== Homo sapiens Rab GTPase-binding effector protein 2 (RABEP2) [Q9H5N1] (entries 1 to 249 of 499) ==

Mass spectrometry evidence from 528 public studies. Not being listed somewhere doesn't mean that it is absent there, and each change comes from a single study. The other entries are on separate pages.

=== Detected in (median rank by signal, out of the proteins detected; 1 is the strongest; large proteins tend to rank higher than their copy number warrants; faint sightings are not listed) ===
right atrial appendage; rank 240 of 3900 (1 study)
LN-229 cells; rank 160 of 1100 (1 study)
OPM-2 cells; rank 1200 of 8100 (1 study)
MCF7 and T47D cells; rank 1300 of 7400 (1 study)
OCI-Ly1 cells; rank 1500 of 7900 (1 study)
pancreatic stroma; rank 1300 of 5300 (1 study)
pancreatic neuroendocrine neoplasm; rank 1400 of 7000 (1 study)
CA1 region of hippocampus; rank 1300 of 5300 (1 study)
mesenchymal stem cells; rank 1500 of 6900 (2 studies, 1100 to 1800)
mesangial cells; rank 1500 of 6800 (1 study)
MD55A3 cells; rank 1600 of 7700 (1 study)
LP-1 cells; rank 1600 of 8100 (1 study)
NALM-6 cells; rank 1700 of 8100 (1 study)
exocrine pancreas parenchyma; rank 1400 of 5900 (1 study)
SK-MEL-28 cells; rank 2000 of 11000 (1 study)
KBM-7 cells; rank 1700 of 7500 (1 study)
CHME3 cells; rank 1200 of 3800 (1 study)
NB1 cells; rank 1800 of 8300 (2 studies, 1200 to 2400)
SEM cells; rank 1900 of 8100 (1 study)
foreskin fibroblasts; rank 1800 of 7200 (1 study)
high-grade glioma; rank 1000 of 2300 (1 study)
kidney tubular epithelial cells; rank 2100 of 9200 (1 study)
Ewing sarcoma cells; rank 1800 of 7300 (1 study)
RC-K8 cells; rank 2000 of 7800 (1 study)
HFFF2 cells; rank 1800 of 6700 (1 study)
Flp-In 293 cells; rank 2000 of 7700 (1 study)
MCF7-TR cells; rank 1300 of 3100 (1 study)
cardiac organoids; rank 1900 of 6600 (1 study)
iPSC-derived neurons; rank 2000 of 6600 (3 studies, 1400 to 5000)
renal proximal tubular epithelial cells; rank 2100 of 7500 (1 study)
soleus muscle; rank 1900 of 5800 (1 study)
TEX cells; rank 2000 of 6800 (1 study)
blood platelets; rank 1600 of 4100 (1 study)
renal proximal tubular epithelial cells (Homo sapiens with BK polyomavirus); rank 2200 of 7500 (1 study)
EA.hy926 cells; rank 2200 of 7900 (2 studies)
MRC-5 cells (Homo sapiens with Simian adenovirus Y25 with Severe acute respiratory syndrome coronavirus 2); rank 1900 of 5900 (1 study)
nasal secretions; rank 940 of 1400 (1 study)
brain microvascular endothelial cells; rank 1800 of 4900 (5 studies, 1200 to 2900)
MRC-5 cells; rank 2000 of 5900 (1 study)
1321N1 cells; rank 2700 of 11000 (1 study)
fibroblasts (Homo sapiens with Murine respirovirus); rank 2200 of 7300 (1 study)
HUVEC; rank 2400 of 8500 (3 studies, 2400 to 3200)
iPSC-derived dopaminergic neurons; rank 2500 of 8800 (1 study)
RKO cells; rank 2300 of 7300 (3 studies, 1200 to 4500)
tumor; rank 2100 of 6200 (1 study)
aortic smooth muscle cells; rank 1900 of 5300 (1 study)
breast tumor; rank 2000 of 5800 (2 studies, 2000 to 2100)
JJN-3 cells; rank 2500 of 8400 (1 study)
luminal progenitor cells; rank 2100 of 5800 (1 study)
HFFF2 cells (Homo sapiens with Human betaherpesvirus 5); rank 2200 of 6800 (1 study)
NCI-H929 cells; rank 2500 of 8500 (1 study)
synovial fibroblasts; rank 1800 of 4100 (2 studies, 770 to 2700)
HCCLM3 cells; rank 2100 of 5800 (1 study)
MDA-MB-468 cells; rank 2600 of 8800 (2 studies, 1800 to 3300)
dermal fibroblasts; rank 2100 of 5800 (3 studies, 1900 to 3500)
dermal lymphatic endothelial cells; rank 1900 of 4600 (1 study)
peripheral blood mononuclear cells; rank 2200 of 6100 (4 studies, 810 to 3000)
endothelial colony forming cells; rank 2500 of 8300 (1 study)
lung microvascular endothelial cells; rank 1900 of 4600 (1 study)
bone marrow stromal stem cells; rank 1700 of 3700 (1 study)
frontal cortex; rank 1800 of 4100 (1 study)
urothelial cells; rank 2500 of 7500 (1 study)
endothelial cells; rank 1900 of 4300 (1 study)
BT-549 cells; rank 2500 of 7200 (2 studies, 2400 to 2500)
ABC-1 cells; rank 1700 of 3300 (1 study)
QH cells; rank 1700 of 3500 (1 study)
1BR3-hTERT cells; rank 2500 of 7400 (1 study)
BT-20 cells; rank 2700 of 8100 (1 study)
mobilized peripheral blood CD34+ cells; rank 2700 of 8300 (1 study)
SK-N-BE(2) cells; rank 2600 of 7600 (1 study)
bone marrow plasma cells; rank 2100 of 4900 (2 studies, 1600 to 2500)
urothelial cells (Homo sapiens with BK polyomavirus); rank 2600 of 7500 (1 study)
MV4-11 cells; rank 2400 of 6700 (5 studies, 1600 to 3000)
perirhinal cortex; rank 2100 of 4900 (1 study)
HT-1080 cells; rank 2700 of 8200 (3 studies, 2600 to 4400)
hTERT RPE-1 cells; rank 2500 of 7100 (3 studies, 2500 to 2600)
Ramos cells; rank 2400 of 6600 (3 studies, 2200 to 3000)
choroid plexus organoids; rank 2400 of 6300 (1 study)
colon goblet cells; rank 2500 of 6800 (1 study)
SK-BR-3 cells; rank 2300 of 5700 (2 studies, 1200 to 3400)
BT-474 cells; rank 2700 of 8000 (2 studies, 2300 to 3100)
lentoid bodies; rank 2800 of 8700 (1 study)
chronic lymphocytic leukemia cells; rank 1900 of 3800 (3 studies, 1800 to 2000)
T47D cells; rank 2500 of 6900 (1 study)
aortic endothelial cells; rank 2400 of 6100 (2 studies, 1500 to 3300)
HFFF-TERT fibroblasts (Homo sapiens with Human betaherpesvirus 5); rank 2600 of 7000 (2 studies, 2200 to 2900)
leukemic stem/progenitor cells; rank 2700 of 7800 (1 study)
MM.1S cells; rank 2300 of 5600 (8 studies, middle half 2300 to 2500)
CaOV3 cells; rank 2200 of 5000 (1 study)
liver spheroids; rank 2400 of 5900 (1 study)
A549 cells (Homo sapiens with Simian adenovirus Y25 with Severe acute respiratory syndrome coronavirus 2); rank 2500 of 6400 (1 study)
brain; rank 2100 of 4500 (2 studies, 1600 to 2600)
LS1034 cells; rank 2800 of 7900 (1 study)
U1 cells (Homo sapiens with Human immunodeficiency virus 1); rank 2500 of 6400 (1 study)
Merkel cell carcinoma xenograft tumor (Homo sapiens with Mus musculus); rank 3300 of 11000 (1 study)
iPSC-derived neuronal cells; rank 2800 of 7600 (1 study)
Caco-2 cells; rank 2700 of 7100 (2 studies, 780 to 4500)
SD-1 cells; rank 2400 of 5700 (1 study)
left ventricle; rank 2500 of 6200 (3 studies, 2100 to 3500)
MCF-7 cells; rank 2600 of 6600 (17 studies, middle half 2000 to 3000)
prostate cancer organoids; rank 2700 of 7100 (1 study)
OE33 cells; rank 2200 of 4600 (2 studies, 1800 to 2500)
IMR-90 cells; rank 2800 of 7500 (1 study)
iPSC-derived neural cells; rank 2900 of 8300 (1 study)
dermal microvascular endothelial cells; rank 2600 of 6700 (2 studies, 1900 to 3400)
hippocampus; rank 2200 of 4700 (2 studies, 1700 to 2800)
A549 cells (Homo sapiens with Severe acute respiratory syndrome coronavirus 2); rank 2500 of 6000 (2 studies, 2300 to 2700)
DLD-1 cells; rank 3000 of 8900 (3 studies, 2800 to 3900)
epidermis of skin equivalent; rank 2000 of 3700 (1 study)
myoblasts (Homo sapiens with Zika virus); rank 1900 of 3300 (1 study)
right atrium; rank 2400 of 5200 (2 studies, 2000 to 2700)
SaOS-2 cells; rank 2700 of 7000 (1 study)
colorectal cancer organoids; rank 2200 of 4600 (2 studies, 1600 to 2900)
UPMM2 cells; rank 1800 of 3000 (1 study)
HFF-1 cells; rank 2800 of 7200 (2 studies, 2700 to 2900)
embryoid bodies; rank 2800 of 7200 (1 study)
Mono-Mac-6 cells; rank 2600 of 6000 (1 study)
HFFF-TERT fibroblasts (Homo sapiens with human cytomegalovirus); rank 2500 of 5800 (1 study)
HFFF-TERT fibroblasts; rank 2800 of 6900 (2 studies, 2600 to 2900)
skin-derived mast cells; rank 2100 of 4100 (1 study)
cerebral organoids; rank 2800 of 6900 (2 studies, 1900 to 3600)
K562 cells; rank 2900 of 7500 (9 studies, middle half 1400 to 4800)
T24 cells; rank 2500 of 5700 (3 studies, 1400 to 3000)
SK-N-SH cells (Homo sapiens with Severe acute respiratory syndrome coronavirus 2); rank 2300 of 4600 (1 study)
NBL-S cells; rank 2100 of 3900 (1 study)
NCI-H1568 cells; rank 2900 of 7200 (1 study)
SCC13 cells; rank 2200 of 4400 (1 study)
RS4;11 cells; rank 2600 of 5800 (1 study)
SKOV3-IP1 cells; rank 2700 of 6300 (1 study)
ovarian tumor; rank 2900 of 7300 (3 studies, 2400 to 4100)
SK-OV-3 cells; rank 2300 of 4400 (2 studies, 1800 to 2800)
pancreatic islets; rank 2300 of 4700 (3 studies, 2200 to 3600)
GSC456 glioblastoma stem cells; rank 2900 of 7000 (1 study)
EOL-1 cells; rank 2600 of 5900 (1 study)
DAOY cells; rank 2900 of 7000 (1 study)
liver sinusoidal endothelial cells; rank 2800 of 6800 (1 study)
BJ-5ta cells; rank 2800 of 6400 (1 study)
THP-1 cells; rank 2700 of 6100 (4 studies, 1300 to 3900)
A-498 cells; rank 3000 of 7400 (1 study)
granulosa cells; rank 2600 of 5700 (1 study)
KM12 cells; rank 2300 of 4300 (1 study)
HMy2.C1R cells; rank 3000 of 7700 (1 study)
myoblasts; rank 2000 of 3400 (1 study)
lung; rank 3000 of 7300 (4 studies, 2900 to 3700)
kidney tubulointerstitium; rank 2900 of 6800 (1 study)
MEL202 R625G-DEG cells; rank 3100 of 7900 (1 study)
JeKo-1 cells; rank 2600 of 5500 (1 study)
prefrontal cortex; rank 3200 of 8500 (1 study)
HT-29 cells; rank 3300 of 9100 (3 studies, 1100 to 3900)
MOLT-4 cells; rank 2600 of 5600 (2 studies, 1400 to 3900)
intestine; rank 1800 of 2600 (1 study)
AsPC-1 cells; rank 2900 of 6700 (1 study)
CD34+ hematopoietic stem/progenitor cells; rank 2900 of 7000 (1 study)
MM6 cells; rank 2700 of 5900 (1 study)
valve interstitial cells; rank 3100 of 7600 (1 study)
fibroblasts; rank 2900 of 6800 (3 studies, 2200 to 3800)
pancreatic cancer cells; rank 2700 of 5900 (2 studies, 2300 to 3100)
liver; rank 2800 of 6000 (3 studies, 2700 to 4200)
adrenal gland; rank 3000 of 6900 (2 studies, 1800 to 4200)
coronary artery endothelial cells; rank 2500 of 4800 (2 studies, 1700 to 3300)
HFFF-TERT fibroblasts (Homo sapiens with Vaccinia virus); rank 3000 of 6900 (2 studies, 3000 to 3100)
left atrium; rank 2600 of 5300 (1 study)
PL-21 cells; rank 2700 of 5700 (1 study)
LS180 cells; rank 3800 of 11000 (1 study)
UPMM3 cells; rank 2100 of 3200 (1 study)
ECRF24 cells; rank 2100 of 3300 (1 study)
fibroblasts (Homo sapiens with human cytomegalovirus); rank 3000 of 6600 (1 study)
Panc-1 cells; rank 3100 of 6800 (4 studies, 1700 to 3800)
cancer cell lines; rank 3100 of 6900 (2 studies, 1700 to 4500)
skin fibroblasts; rank 2400 of 4300 (6 studies, 1800 to 4600)
cardiac endothelial cells; rank 3400 of 8400 (1 study)
pancreatic tumor; rank 3400 of 8200 (2 studies, 3000 to 3800)
HFF-1 cells (Homo sapiens with Monkeypox virus); rank 2000 of 3000 (1 study)
EBC-1 cells; rank 3100 of 7100 (1 study)
pancreas; rank 3000 of 6300 (2 studies, 2600 to 3300)
MDA-MB-231 cells; rank 3100 of 6700 (10 studies, middle half 2300 to 4000)
H441 cells; rank 3300 of 7700 (2 studies, 2900 to 3800)
RPE1 cells; rank 2500 of 4600 (3 studies, 1900 to 2900)
LX-2 cells; rank 3200 of 7300 (2 studies, 2400 to 4100)
NLF cells; rank 2200 of 3600 (1 study)
AML cells; rank 2800 of 5400 (2 studies, 2700 to 2800)
VCaP cells; rank 3200 of 7100 (1 study)
UT-7 cells; rank 2900 of 5900 (1 study)
transplanted colon organoids; rank 2600 of 4700 (1 study)
T cells; rank 2800 of 5400 (1 study)
sperm; rank 2700 of 5000 (3 studies, 2000 to 2800)
patient-derived glioblastoma cells; rank 2400 of 4100 (1 study)
honeycomb cyst airway; rank 2300 of 3500 (1 study)
lung endothelial cells; rank 3500 of 8500 (1 study)
KMS-34 cells; rank 2600 of 4700 (1 study)
H4 cells; rank 2700 of 5100 (1 study)
iPSC-derived astrocytes (Homo sapiens with JC polyomavirus); rank 3300 of 7600 (1 study)
melanoma; rank 3300 of 7400 (2 studies, 2900 to 3700)
monocyte-derived mature dendritic cells (Homo sapiens with Human alphaherpesvirus 1); rank 2400 of 3900 (1 study)
RCC4 cells; rank 3100 of 6300 (1 study)
blood outgrowth endothelial cells; rank 3500 of 8300 (1 study)
kidney tubules; rank 2700 of 5000 (1 study)
colon organoids; rank 3300 of 7500 (1 study)
skin; rank 2800 of 5200 (3 studies, 2400 to 2900)
monocytes; rank 2300 of 3400 (2 studies, 1800 to 2700)
liver endothelial cells; rank 3600 of 8400 (1 study)
monocyte-derived mature dendritic cells; rank 2400 of 3800 (1 study)
dental pulp stem cells; rank 2600 of 4400 (1 study)
VL-17A cells; rank 3000 of 6100 (1 study)
HEL92.1.7 cells; rank 3000 of 5800 (1 study)
synovial membrane; rank 3300 of 7000 (1 study)
jejunal enteroids; rank 3200 of 6700 (1 study)
A549 cells; rank 3300 of 7200 (17 studies, middle half 3000 to 3900)
OVSAHO cells; rank 2800 of 5000 (1 study)
KM12L4a cells; rank 2900 of 5600 (1 study)
iPSC-derived retinal pigment epithelium; rank 3400 of 7600 (1 study)
MOLM-13 cells; rank 3400 of 7600 (2 studies, 3100 to 3800)
spleen; rank 2200 of 3200 (1 study)
MFM223 and MDA-MB-231 cells; rank 3300 of 6900 (1 study)
WM239A cells; rank 3300 of 7200 (1 study)
A2780 cells; rank 3400 of 7600 (2 studies, 3400 to 3500)
tonsil; rank 2800 of 5000 (1 study)
A549-ACE2 cells (Homo sapiens with Severe acute respiratory syndrome-related coronavirus); rank 2700 of 4800 (1 study)
hepatic stellate cells; rank 3200 of 6400 (1 study)
AC16 cells (Homo sapiens with Severe acute respiratory syndrome coronavirus 2); rank 2600 of 4400 (1 study)
exocrine pancreas; rank 3300 of 6700 (1 study)
SNU-C5 cells (Homo sapiens with Escherichia coli); rank 3800 of 9100 (1 study)
SK-MEL-239 cells; rank 2700 of 4700 (1 study)
esophagus; rank 3100 of 5900 (2 studies, 2400 to 3700)
SNU-C5 cells; rank 3600 of 8000 (1 study)
OCI-AML2 cells; rank 2900 of 5200 (2 studies, 2600 to 3200)
U-87 MG cells; rank 3600 of 7900 (2 studies, 2200 to 4900)
kidney; rank 2600 of 4200 (2 studies, 1400 to 3900)
brain endothelial cells; rank 3700 of 8500 (1 study)
Hs 578T cells; rank 3000 of 5600 (2 studies, 3000 to 3100)
U937 cells; rank 3100 of 5800 (5 studies, 2400 to 3900)
nasal epithelium ALI culture; rank 2700 of 4300 (1 study)
RPMI-8226 cells; rank 3200 of 6200 (2 studies, 2700 to 3700)
kidney endothelial cells; rank 3700 of 8500 (1 study)
bone marrow mesenchymal stromal cells; rank 2800 of 4800 (2 studies, 2500 to 3200)
naive pluripotent stem cells; rank 2700 of 4300 (1 study)
pancreatic cancer cell lines; rank 2400 of 3500 (1 study)
HEK293 Flp-In cells; rank 3800 of 8400 (1 study)
KGN cells; rank 2800 of 4600 (2 studies, 2700 to 2800)
cancer-associated fibroblasts; rank 3300 of 6400 (1 study)
peripheral blood leukocytes; rank 2600 of 4100 (1 study)
pleura; rank 3100 of 5500 (1 study)
U251 cells; rank 3400 of 6600 (2 studies, 2800 to 3900)
ME-1 cells; rank 3100 of 5800 (1 study)
lung adenocarcinoma cells; rank 3500 of 7100 (2 studies, 2800 to 4200)
A549-hACE2 cells (Homo sapiens with Severe acute respiratory syndrome coronavirus 2); rank 3400 of 6700 (1 study)
LNCaP cells; rank 3300 of 6300 (3 studies, 1400 to 6100)
HaCaT cells; rank 3600 of 7500 (4 studies, 1100 to 4000)
iPSC-derived microglia; rank 3300 of 6500 (1 study)